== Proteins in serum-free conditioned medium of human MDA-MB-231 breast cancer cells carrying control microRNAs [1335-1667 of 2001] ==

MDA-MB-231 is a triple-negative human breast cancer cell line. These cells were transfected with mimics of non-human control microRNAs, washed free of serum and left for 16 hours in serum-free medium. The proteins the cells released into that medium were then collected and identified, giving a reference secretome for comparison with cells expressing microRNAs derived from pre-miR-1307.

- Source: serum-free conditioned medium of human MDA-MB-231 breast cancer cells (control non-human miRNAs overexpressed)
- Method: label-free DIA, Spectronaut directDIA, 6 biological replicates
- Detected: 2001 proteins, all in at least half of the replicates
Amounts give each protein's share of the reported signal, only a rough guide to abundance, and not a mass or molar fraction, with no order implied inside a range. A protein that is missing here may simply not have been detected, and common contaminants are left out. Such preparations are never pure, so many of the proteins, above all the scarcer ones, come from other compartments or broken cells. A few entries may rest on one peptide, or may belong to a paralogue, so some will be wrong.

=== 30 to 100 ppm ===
gene,accession
AASDHPPT,Q9NRN7
ACP2,P11117
ACTG1,P63261
ADAM17,P78536
ADAMTS13,Q76LX8
ANP32E,Q9BTT0
ANXA8L1,Q5VT79
AP1G2,O75843
AP3D1,O14617
APRT,P07741
ATP1B1,P05026
ATP6V1B2,P21281
BAG2,O95816
BCAT2,O15382
BLVRB,P30043
CALR,P27797
CFAP54,Q96N23
CKS1B,P61024
CLN5,O75503
CNN2,Q99439
CNTN1,Q12860
COCH,O43405
COPS4,Q9BT78
COPS8,Q99627
CRISPLD2,Q9H0B8
DCBLD2,Q96PD2
DDX21,Q9NR30
DDX6,P26196
ECI1,P42126
EIF1B/EIF1,O60739
ELOB,Q15370
EPHB2,P29323
EXOSC7,Q15024
EXTL2,Q9UBQ6
FAM3A,P98173
FARSB,Q9NSD9
FAU,P62861
FHL1,Q5JXI8
FMOD,Q06828
FNBP1,Q96RU3
GALK1,P51570
GALNT4,Q8N4A0
GMPPB,Q9Y5P6
GYG1,P46976
HAL,P42357
HEBP1,Q9NRV9
HNRNPF,P52597
HNRNPH1,P31943
HPCAL1,P37235
HPF1,Q9NWY4
IDE,P14735
IDI1,Q13907
IFIT2,P09913
IGSF8,Q969P0
LECT2,O14960
LRRFIP1,Q32MZ4
LTBP1,Q14766
LYPLAL1,Q5VWZ2
LZTFL1,Q9NQ48
MAVS,Q7Z434
MEAK7,Q6P9B6
MIX23,Q4VC31
MVD,P53602
MYO1C,O00159
NAA10,P41227
NAGLU,P54802
NELL2,Q99435
NLN,Q9BYT8
NT5DC1,Q5TFE4
NUDT21,O43809
NUP93,Q8N1F7
NXN,Q6DKJ4
PALM2AKAP2,Q9Y2D5
PBDC1,Q9BVG4
PCYT2,Q99447
PDLIM1,O00151
PDLIM4,P50479
PDLIM5,Q96HC4
PFN2,P35080
PPP6C,O00743
PRKDC,P78527
PRTFDC1,Q9NRG1
PSMD12,O00232
PSMD8,P48556
PSMG2,Q969U7
PUF60,Q9UHX1
PURA,Q00577
RAP1GDS1,P52306
RPL23A,P62750
RPL35,P42766
RPS23,P62266
RPS5,P46782
RRAS,P10301
SCFD1,Q8WVM8
SCPEP1,Q9HB40
SDC2,P34741
SEC31A,O94979
SELENBP1,Q13228
SEMA4D,Q92854
SF3A1,Q15459
SF3A2,Q15428
SLC29A1,Q99808
SMC2,O95347
SPARCL1,Q14515
SPR,P35270
STXBP1,P61764
SUMO2,P61956
TIMM13,Q9Y5L4
TOP2A,P11388
TRIM25,Q14258
TTLL12,Q14166
TUBB2A,Q13885
TYMS,P04818
UBA3,Q8TBC4
UBE2T,Q9NPD8
UGDH,O60701
USP5,P45974
USP9X,Q93008
VBP1,P61758

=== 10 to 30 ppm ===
gene,accession
AFDN,P55196
AGA,P20933
AGL,P35573
AK3,Q9UIJ7
AKR7A2,O43488
ALDH16A1,Q8IZ83
AMPD2,Q01433
AP1G1,O43747
AP1M1,Q9BXS5
AP1S2,P56377
ARHGAP18,Q8N392
ATOX1,O00244
ATP6V1C1,P21283
B4GALT5,O43286
BCAP31,P51572
BIN1,O00499
BOLA2,Q9H3K6
BTF3,P20290
BUB3,O43684
C11orf54,Q9H0W9
C2,P06681
CANX,P27824
CASK,O14936
CBX5,P45973
CD82,P27701
CFP,P27918
CKB,P12277
CLEC11A,Q9Y240
CLIP1,P30622
COPB2,P35606
COPG1,Q9Y678
COPS2,P61201
COPS5,Q92905
COPS7A,Q9UBW8
CPNE3,O75131
CRAT,P43155
CRYZ,Q08257
CUTA,O60888
CYFIP1/CYFIP2,Q7L576
DBN1,Q16643
DCTN4,Q9UJW0
DDX17,Q92841
DDX42,Q86XP3
DHPS,P49366
DKK1,O94907
DNAJA1,P31689
DNM1L,O00429
DR1,Q01658
DTYMK,P23919
DUSP23,Q9BVJ7
DUSP3,P51452
DYNC1LI1,Q9Y6G9
DYNLRB2/DYNLRB1,Q8TF09
ECPAS,Q5VYK3
EHD2,Q9NZN4
EIF3M,Q7L2H7
EML2,O95834
EPHA2,P29317
EXOSC9,Q06265
F13A1,P00488
FAM107B,Q9H098
FAM98B,Q52LJ0
FGFR1,P11362
FKBP5,Q13451
FST,P19883
G3BP2,Q9UN86
GIPC1,O14908
GLCE,O94923
GLG1,Q92896
GLRX,P35754
GLRX5,Q86SX6
GNAI3,P08754
GNAS,P63092
GSPT1,P15170
HEBP2,Q9Y5Z4
HIP1R,O75146
HMOX2,P30519
HUWE1,Q7Z6Z7
ICAM1,P05362
ICOSLG,O75144
IFIT1,P09914
IGFBPL1,Q8WX77
ITGAV,P06756
JAG1,P78504
KIAA0319L,Q8IZA0
LAMA3,Q16787
LAMC2,Q13753
LCP1,P13796
LEMD2,Q8NC56
LNPEP,Q9UIQ6
LRP11,Q86VZ4
LRP5,O75197
LRP6,O75581
LSM2,Q9Y333
LTBP2,Q14767
LUC7L,Q9NQ29
LZIC,Q8WZA0
MACF1,Q9UPN3
MAP2K2,P36507
MAPK14,Q16539
MBTPS1,Q14703
MCM3,P25205
MCMBP,Q9BTE3
ME2,P23368
MOB1A,Q9H8S9
MRTO4,Q9UKD2
MSRA,Q9UJ68
MST1,P26927
MTPN,P58546
NCAM1,A0A087WWD4
NDRG1,Q92597
NHLRC2,Q8NBF2
NIPSNAP3A,Q9UFN0
NPLOC4,Q8TAT6
NRBP1,Q9UHY1
NRP2,O60462
OSBP,P22059
PACSIN3,Q9UKS6
PAIP1,Q9H074
PARVA,Q9NVD7
PAWR,Q96IZ0
PAXX,Q9BUH6
PCK2,Q16822
PDCD1LG2,Q9BQ51
PDE12,Q6L8Q7
PDGFC,Q9NRA1
PDS5A,Q29RF7
PDZD11,Q5EBL8
PFDN1,O60925
PICALM,Q13492
PITHD1,Q9GZP4
PITPNA,Q00169
PKN2,Q16513
PLS1,Q14651
PLXNA1,Q9UIW2
POLR2H,P52434
POR,P16435
PPIE,Q9UNP9
PPIL3,Q9H2H8
PPIL4,Q8WUA2
PPP1CB,P62140
PPP1CC,P36873
PPP1R12A,O14974
PPP3R1,P63098
PPP6R3,Q5H9R7
PRG4,Q92954
PROCR,Q9UNN8
PRRC2C,Q9Y520
PSG1/PSG8,P11464
PSME3,P61289
PTPN1,P18031
PTPRG,P23470
PTRHD1,Q6GMV3
RAB10,P61026
RAB14,P61106
RAB1B,Q9H0U4
RAB6A,P20340
RABEPK,Q7Z6M1
RGN,Q15493
RGS10,O43665
RHEB,Q15382
RIPK1,Q13546
RNASE4,P34096
RPA1,P27694
RPLP2,P05387
RPRD1B,Q9NQG5
RPS26,P62854
RTCB,Q9Y3I0
RUFY1,Q96T51
S100A8,P05109
S100A9,P06702
SAA2,P0DJI9
SAFB,Q15424
SCRN1,Q12765
SEC22B,O75396
SEC24C,P53992
SERPINE2,P07093
SF1,Q15637
SF3A3,Q12874
SF3B2,Q13435
SH3GL1,Q99961
SHMT2,P34897
SMAP1,Q8IYB5
SMC1A,Q14683
SNRNP200,O75643
SNRPA1,P09661
SRA1,Q9HD15
SRRT,Q9BXP5
STAMBPL1,Q96FJ0
STAT1,P42224
SUCLG2,Q96I99
TACSTD2,P09758
TAX1BP3,O14907
TFPI2,P48307
TG,P01266
THYN1,Q9P016
TPR,P12270
TUBB6,Q9BUF5
TUFM,P49411
UBQLN2,Q9UHD9
UCHL5,Q9Y5K5
UGGT1,Q9NYU2
USP15,Q9Y4E8
VCAM1,P19320
VEGFC,P49767
VPS28,Q9UK41
VRK1,Q99986
WDR5,P61964
WDR77,Q9BQA1
XPOT,O43592
YBX3,P16989
YKT6,O15498
ZNF706,Q9Y5V0
ZW10,O43264